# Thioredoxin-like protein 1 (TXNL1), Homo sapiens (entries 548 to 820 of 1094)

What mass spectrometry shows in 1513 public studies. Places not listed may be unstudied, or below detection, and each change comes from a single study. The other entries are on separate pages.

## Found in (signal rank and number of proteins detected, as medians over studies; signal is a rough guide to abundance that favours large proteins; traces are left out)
synovial fibroblasts  rank 1000 of 4100 (2 studies, 790 to 1300)
pancreatic stellate cells  rank 830 of 2600 (2 studies, 540 to 1100)
1321N1 cells  rank 1700 of 11000 (1 study)
HFF-1 cells (Homo sapiens with Human betaherpesvirus 5)  rank 1100 of 5100 (1 study)
monocyte-derived mature dendritic cells (Homo sapiens with Human alphaherpesvirus 1)  rank 1000 of 3900 (1 study)
AGS cells  rank 1200 of 5300 (3 studies, 1000 to 1200)
cardiac microtissue  rank 930 of 3300 (1 study)
KYSE-270 cells  rank 1500 of 8300 (1 study)
stem cell-derived cardiomyocyte aggregates  rank 1000 of 4000 (1 study)
mature monocyte-derived dendritic cells (Homo sapiens with human herpesvirus 1)  rank 1000 of 3800 (1 study)
medulla oblongata  rank 880 of 2900 (1 study)
IGROV1 cells  rank 1200 of 5200 (1 study)
tonsil  rank 980 of 3600 (2 studies, 830 to 1100)
brain  rank 1100 of 4700 (5 studies, 380 to 1200)
hepatocyte spheroids  rank 920 of 3200 (3 studies, 830 to 1300)
synovial membrane  rank 1400 of 7000 (1 study)
CD3+ T cells  rank 910 of 3100 (1 study)
U1 cells (Homo sapiens with Human immunodeficiency virus 1)  rank 1300 of 6400 (1 study)
SW620 cells  rank 1200 of 5000 (6 studies, 770 to 1400)
LNCaP AI cells  rank 1300 of 6700 (1 study)
prostate  rank 830 of 2500 (3 studies, 610 to 1000)
NB1 cells  rank 1500 of 8300 (2 studies, 1100 to 1900)
bone marrow stromal stem cells  rank 1000 of 3700 (1 study)
H4 neuroglioma cells  rank 970 of 3500 (1 study)
WI-38 cells  rank 830 of 2500 (1 study)
bronchial epithelial cells  rank 1000 of 3700 (3 studies, 880 to 1000)
induced hepatocytes  rank 1300 of 5900 (1 study)
A1847 cells  rank 1100 of 4400 (1 study)
high-grade glioma  rank 980 of 3500 (2 studies, 810 to 1100)
temporal lobe  rank 1000 of 3800 (1 study)
enteroids  rank 1300 of 6300 (1 study)
CD8+ T cells  rank 860 of 2600 (3 studies, 340 to 900)
follicular fluid  rank 520 of 980 (1 study)
thymus  rank 930 of 3100 (1 study)
786-O cells  rank 780 of 2200 (1 study)
CD4+CCR6+ T cells  rank 1200 of 5000 (1 study)
OCI cells  rank 900 of 2900 (1 study)
AC16 cells (Homo sapiens with Severe acute respiratory syndrome coronavirus 2)  rank 1100 of 4400 (1 study)
lung tumor  rank 1200 of 4700 (5 studies, 760 to 2500)
cholangiocytes  rank 1500 of 7500 (1 study)
SUIT-2 cells  rank 810 of 2300 (2 studies, 590 to 1000)
SNU-387 cells  rank 1300 of 6300 (2 studies, 680 to 2000)
cultured adipocytes  rank 1300 of 6000 (1 study)
liver spheroids  rank 1300 of 5900 (1 study)
WaGa cells (Homo sapiens with Merkel cell polyomavirus)  rank 1100 of 4200 (1 study)
pancreas  rank 1100 of 4500 (5 studies, 710 to 1800)
mesangial cells  rank 1400 of 6800 (1 study)
breast tumor  rank 1000 of 3700 (8 studies, middle half 940 to 1100)
pancreatic islets  rank 1200 of 4700 (3 studies, 460 to 1300)
blood neutrophils  rank 1000 of 3500 (10 studies, middle half 780 to 1300)
mammary xenograft tumor (Homo sapiens with Mus musculus)  rank 1500 of 8100 (1 study)
cerebellum  rank 1100 of 3700 (5 studies, 820 to 1200)
SK-MEL-28 cells  rank 1400 of 7000 (2 studies, 1400 to 1500)
Purkinje cells  rank 1000 of 3400 (1 study)
myoblasts  rank 900 of 2700 (2 studies, 730 to 1100)
cortical neurons  rank 800 of 2200 (1 study)
MKN cells  rank 820 of 2200 (1 study)
HLE-B3 cells  rank 1200 of 4600 (1 study)
T-ALL cells  rank 1200 of 4800 (2 studies, 1000 to 1400)
SUIT-2.028 cells  rank 730 of 1700 (1 study)
NCI-H838 cells  rank 980 of 3100 (1 study)
iPSC-derived microglia  rank 1200 of 4800 (4 studies, 620 to 1600)
skeletal muscle organoids  rank 530 of 920 (1 study)
Caco-2 cells (Homo sapiens with Severe acute respiratory syndrome coronavirus 2)  rank 1300 of 5100 (4 studies, 890 to 1600)
CaOV3 cells  rank 1300 of 5000 (1 study)
pancreatic tumor stroma  rank 780 of 1900 (1 study)
B cells  rank 950 of 2900 (3 studies, 620 to 2500)
patient-derived tumoroids  rank 1400 of 6600 (1 study)
coronary artery  rank 530 of 880 (1 study)
DKFZ-BT66 cells  rank 1300 of 5700 (1 study)
umbilical cord blood  rank 830 of 2200 (1 study)
NCI-H23 cells  rank 1300 of 5400 (2 studies, 440 to 2200)
regulatory T cells  rank 990 of 3100 (1 study)
kidney tubules  rank 1300 of 5000 (1 study)
ovarian carcinoma  rank 1200 of 4400 (1 study)
temporal cortex  rank 1200 of 4800 (2 studies, 1100 to 1400)
endothelial cells  rank 1200 of 4300 (1 study)
coronary artery smooth muscle cells  rank 1100 of 4000 (1 study)
BE(2)-C cells  rank 1300 of 5400 (2 studies, 1200 to 1400)
SK-N-BE(2) cells (Homo sapiens with Human alphaherpesvirus 3)  rank 1300 of 5600 (1 study)
lung  rank 1000 of 3400 (9 studies, middle half 940 to 1400)
chronic lymphocytic leukemia cells  rank 1100 of 3800 (3 studies, 710 to 1300)
placental villi  rank 1000 of 3200 (1 study)
conventional CD4+ T cells  rank 980 of 3000 (1 study)
Caco-2 cells  rank 1300 of 4900 (6 studies, 650 to 1900)
myoblasts (Homo sapiens with Zika virus)  rank 1000 of 3300 (1 study)
iPSC-derived neuronal cells  rank 1600 of 7600 (1 study)
naive T cells  rank 1300 of 5400 (1 study)
mesenchymal stem cells  rank 1300 of 4800 (4 studies, 660 to 2000)
MKL-1 cells (Homo sapiens with Merkel cell polyomavirus)  rank 1100 of 3900 (1 study)
LS1034 cells  rank 1600 of 7900 (1 study)
Ishikawa cells  rank 1300 of 5400 (2 studies, 570 to 2100)
semen  rank 770 of 1800 (1 study)
thoracic aorta  rank 1500 of 6800 (1 study)
occipital artery  rank 1200 of 4200 (1 study)
epidermis  rank 830 of 2100 (4 studies, 600 to 1500)
monocytes  rank 990 of 2900 (4 studies, 780 to 1400)
induced regulatory T cells  rank 1100 of 3500 (1 study)
ReN-derived astrocytes  rank 890 of 2300 (1 study)
pancreatic ductal adenocarcinoma xenograft (Homo sapiens with Mus musculus)  rank 980 of 2800 (1 study)
A549 cells (Homo sapiens with Simian adenovirus Y25 with Severe acute respiratory syndrome coronavirus 2)  rank 1500 of 6400 (1 study)
neutrophils  rank 1000 of 3100 (4 studies, 720 to 1100)
liver  rank 1300 of 4700 (21 studies, middle half 1100 to 1500)
low-grade serous ovarian carcinoma cell lines  rank 1400 of 5500 (1 study)
adipose-derived stem cells  rank 1000 of 3100 (1 study)
tumor  rank 1500 of 6200 (1 study)
hepatocyte-like cells  rank 1100 of 3300 (1 study)
ARPE-19 cells  rank 1500 of 6600 (2 studies, 570 to 2400)
Huh7 cells (Homo sapiens with MERS coronavirus)  rank 1600 of 6900 (1 study)
pancreatic tumor epithelium  rank 1100 of 3200 (1 study)
skeletal muscle myotubes  rank 1100 of 3600 (1 study)
intermediate monocytes  rank 1200 of 4100 (1 study)
Capan-2 cells  rank 930 of 2400 (3 studies, 640 to 1900)
myotubes  rank 960 of 2500 (3 studies, 780 to 1400)
fibroblastic foci  rank 990 of 2700 (1 study)
saliva  rank 620 of 1000 (2 studies, 550 to 690)
naive B cells  rank 1100 of 3300 (2 studies, 1000 to 1200)
DAOY cells  rank 1500 of 5900 (2 studies, 380 to 2600)
SEM cells  rank 1700 of 8100 (1 study)
temporal artery  rank 1300 of 4200 (1 study)
appendix  rank 870 of 2000 (1 study)
podocytes  rank 1000 of 2700 (2 studies, 950 to 1100)
HSMM-C3 cells  rank 1300 of 4100 (1 study)
PL45 cells  rank 980 of 2500 (1 study)
low-density neutrophils  rank 1100 of 3200 (1 study)
sweat  rank 600 of 920 (2 studies, 590 to 610)
circulating osteoprogenitor cells  rank 1100 of 2900 (1 study)
osteosarcoma cells  rank 1700 of 7100 (1 study)
parietal cortex  rank 1200 of 3700 (1 study)
activated CD4+ T cells  rank 1200 of 3400 (1 study)
SK-BR-3 cells  rank 1500 of 5600 (3 studies, 790 to 1700)
JSQ-3 cells  rank 1100 of 3300 (1 study)
trigeminal ganglion  rank 960 of 2300 (1 study)
293T cells (Homo sapiens with Severe acute respiratory syndrome coronavirus 2)  rank 1800 of 7600 (1 study)
mitral valve  rank 1100 of 3000 (1 study)
infrarenal aorta  rank 980 of 2300 (1 study)
occipital cortex  rank 1300 of 3800 (1 study)
SK-N-BE(2) cells  rank 1600 of 6600 (2 studies, 1600 to 1700)
neuroblastoma cells  rank 810 of 1600 (3 studies, 220 to 1000)
iPSC-derived neural stem cells  rank 790 of 1500 (1 study)
iPSC-derived astrocytes (Homo sapiens with JC polyomavirus)  rank 1800 of 7600 (1 study)
triple-negative breast cancer cells  rank 970 of 2300 (1 study)
SNU-423 cells  rank 1700 of 6600 (1 study)
pancreatic β-like cell spheroids  rank 990 of 2400 (1 study)
hCMEC/D3 cells  rank 1500 of 5500 (2 studies, 920 to 2100)
NCI-H1568 cells  rank 1700 of 7200 (1 study)
midbrain organoids  rank 1400 of 4400 (2 studies, 610 to 2100)
sputum  rank 880 of 1800 (3 studies, 590 to 950)
left ventricle myocardium  rank 1100 of 2700 (2 studies, 600 to 1600)
mural thrombus  rank 870 of 1700 (1 study)
intestinal epithelial cell monolayers  rank 1500 of 5500 (1 study)
MCF7 and T47D cells  rank 1800 of 7400 (1 study)
differentiated SH-SY5Y cells  rank 760 of 1300 (1 study)
DKFZ-BT40 cells  rank 1600 of 5600 (1 study)
adrenal medulla  rank 1000 of 2400 (1 study)
right atrial appendage  rank 1300 of 3900 (1 study)
kidney cortex  rank 1400 of 4600 (2 studies, 850 to 2000)
astrocytes (Homo sapiens with Human immunodeficiency virus 1 with Severe acute respiratory syndrome coronavirus 2)  rank 1600 of 5600 (1 study)
astrocytes (Homo sapiens with Severe acute respiratory syndrome coronavirus 2)  rank 1600 of 5600 (1 study)
sural nerve  rank 640 of 920 (1 study)
iPSC-derived neural stem cells (Homo sapiens with Zika virus)  rank 820 of 1500 (1 study)
lymph node perfusate  rank 820 of 1500 (1 study)
iPSC-derived neural stem cells (Homo sapiens with Dengue virus)  rank 820 of 1500 (1 study)
neuroepithelial stem cells  rank 1200 of 3200 (1 study)
heart  rank 1300 of 3500 (4 studies, 930 to 1600)
MRC-5 cells (Homo sapiens with Simian adenovirus Y25 with Severe acute respiratory syndrome coronavirus 2)  rank 1600 of 5900 (1 study)
SU.86.86 cells  rank 1900 of 7900 (1 study)
Huh7 cells (Homo sapiens with SARS coronavirus)  rank 1700 of 6500 (1 study)
hepatic stellate cells  rank 1700 of 6400 (1 study)
uterine fluid  rank 1100 of 2400 (1 study)
Flp-In T-REx 293 cells  rank 2000 of 8300 (1 study)
MO3.13 cells  rank 1100 of 2600 (2 studies, 860 to 1300)
H292 cells  rank 890 of 1700 (1 study)
SCaBER cells  rank 1600 of 5400 (1 study)
Patu-T cells  rank 1100 of 2800 (1 study)
muscle-tendon tissue  rank 1200 of 3000 (1 study)
endometrial stromal cells  rank 780 of 1300 (1 study)
PSN1 cells  rank 2100 of 8900 (1 study)
bile  rank 990 of 2000 (2 studies, 980 to 990)
HPAC cells  rank 1100 of 2400 (3 studies, 710 to 1100)
HFF-1 cells (Homo sapiens with Monkeypox virus)  rank 1200 of 3000 (1 study)
gastric tumor stroma  rank 870 of 1500 (1 study)
SW1990 cells  rank 1800 of 7000 (1 study)
amniotic fluid cells  rank 1200 of 2700 (1 study)
OECM-1 cells  rank 1800 of 6700 (1 study)
PEO1 cells  rank 1800 of 6300 (1 study)
iPSC-derived myoblasts  rank 1700 of 5700 (1 study)
OE19 cells  rank 1300 of 3200 (1 study)
ABC-1 cells  rank 1300 of 3300 (1 study)
visceral adipose tissue  rank 1100 of 2300 (3 studies, 650 to 1200)
nasal mucosa  rank 1400 of 4000 (1 study)
OMM2.5 cells  rank 1300 of 3400 (1 study)
kidney  rank 1300 of 3100 (8 studies, middle half 830 to 1500)
CuFi-5 cells  rank 1400 of 3700 (1 study)
intestine  rank 1100 of 2200 (1 study)
gastric tumor tissue  rank 880 of 1500 (1 study)
CD4+ CAR-T cells  rank 1600 of 5100 (1 study)
HEK293T cells (Homo sapiens with Severe acute respiratory syndrome coronavirus 2)  rank 1700 of 5200 (1 study)
HepaRG cells  rank 1100 of 2200 (3 studies, 1000 to 1100)
Hep3B2.1-7 cells  rank 1900 of 6600 (1 study)
sensorimotor cortex  rank 1300 of 3200 (1 study)
anus  rank 1200 of 2600 (1 study)
gastric tumor tissue immune cells  rank 940 of 1600 (1 study)
OVCAR-8 cells  rank 1800 of 6000 (3 studies, 1500 to 4200)
C-33 A cells  rank 860 of 1400 (1 study)
myocardium  rank 1200 of 2800 (1 study)
cancer cell lines  rank 2000 of 6900 (2 studies, 1800 to 2100)
MDA-MB-436 cells  rank 950 of 1600 (1 study)
LPS141 cells  rank 1900 of 6600 (1 study)
valve interstitial cells  rank 2100 of 7600 (1 study)
giant cell tumor of bone cells  rank 2000 of 7000 (1 study)
CD8+ CAR-T cells  rank 1900 of 6400 (1 study)
PeTa cells  rank 1400 of 3700 (1 study)
QH cells  rank 1400 of 3500 (1 study)
SK-HEP-1 cells  rank 1400 of 3600 (1 study)
small airway  rank 1200 of 2600 (1 study)
hepatocytes  rank 1500 of 4100 (7 studies, 1300 to 2600)
colorectal cancer organoids  rank 1600 of 4600 (4 studies, 420 to 1900)
KM12 cells  rank 1800 of 5500 (2 studies, 1700 to 1900)
AsPC-1 cells  rank 1500 of 4000 (3 studies, 1400 to 2000)
outer annulus fibrosus  rank 940 of 1500 (1 study)
infected red blood cells (Plasmodium falciparum with Homo sapiens)  rank 1100 of 1900 (1 study)
soleus muscle  rank 1700 of 4700 (2 studies, 840 to 2500)
Burkitt lymphoma tumor  rank 1700 of 4900 (1 study)
HMC3 cells  rank 2200 of 8100 (2 studies, 2000 to 2300)
H1975 cells  rank 1300 of 3000 (1 study)
BT-20 cells  rank 1900 of 6000 (2 studies, 1200 to 2600)
skin-derived mast cells  rank 1600 of 4100 (1 study)
bone marrow leukemic blasts  rank 1100 of 2200 (1 study)
endometrium  rank 1500 of 4000 (1 study)
293T cells  rank 1800 of 5400 (2 studies)
placental villi (Homo sapiens with Zika virus)  rank 1400 of 3200 (1 study)
exocrine pancreas parenchyma  rank 1200 of 2500 (1 study)
middle temporal gyrus  rank 1400 of 3200 (1 study)
low-grade serous ovarian cancer cells  rank 1400 of 3400 (1 study)
CFPAC-1 cells  rank 1200 of 2200 (2 studies, 990 to 1300)
MCF7-TR cells  rank 890 of 1300 (1 study)
pancreatic stroma  rank 1800 of 5300 (1 study)
seminal vesicle  rank 1100 of 1800 (1 study)
iPSC-derived retinal pigment epithelium  rank 2200 of 7600 (1 study)
meningioma  rank 1200 of 2100 (1 study)
SQ20B cells  rank 1400 of 3200 (1 study)
craniopharyngioma  rank 1500 of 3600 (1 study)
Panc 10.05 cells  rank 1900 of 5500 (1 study)
decidua  rank 1100 of 1900 (1 study)
monocytes (Homo sapiens with Zika virus)  rank 1300 of 2800 (1 study)
VM-Cub-1 cells  rank 1200 of 2400 (1 study)
type 2 skeletal muscle fibers  rank 1100 of 1900 (1 study)
osteoblasts  rank 2100 of 7100 (1 study)
3D bone model  rank 1500 of 3300 (1 study)
fibroblasts (Homo sapiens with Human betaherpesvirus 5)  rank 2100 of 6900 (1 study)
skeletal muscle fibers  rank 1200 of 2300 (6 studies, 750 to 1400)
amnion  rank 1200 of 2100 (1 study)
SW480 and SW620 cells  rank 1600 of 3700 (1 study)
distal colon  rank 1000 of 1600 (1 study)
astrocytes  rank 1600 of 4000 (3 studies, 960 to 1700)
internal thoracic artery endothelial cells  rank 1400 of 3000 (1 study)
dermis  rank 1300 of 2500 (2 studies, 1100 to 1500)
SiHa cells (Homo sapiens with Human papillomavirus type 16)  rank 1600 of 3900 (1 study)
LM2 cells  rank 2300 of 7400 (1 study)
bile duct  rank 1800 of 4600 (1 study)
esophageal epithelium  rank 1300 of 2500 (1 study)
glomerulus  rank 1400 of 2900 (2 studies, 1100 to 1800)
OE33 cells  rank 2000 of 5500 (1 study)
type 1 skeletal muscle fibers  rank 1200 of 1900 (1 study)
epithelium overlying fibroblastic foci  rank 1300 of 2500 (1 study)
urine  rank 1300 of 2300 (3 studies, 1200 to 1500)
RH36 cells  rank 1800 of 4300 (1 study)
CHP-212 cells  rank 1200 of 1900 (1 study)
AML blasts  rank 2100 of 5800 (2 studies, 1200 to 2900)
ascending colon  rank 1300 of 2300 (1 study)
cartilage chondrocytes  rank 1500 of 3100 (1 study)
Expi293F cells  rank 1600 of 3400 (1 study)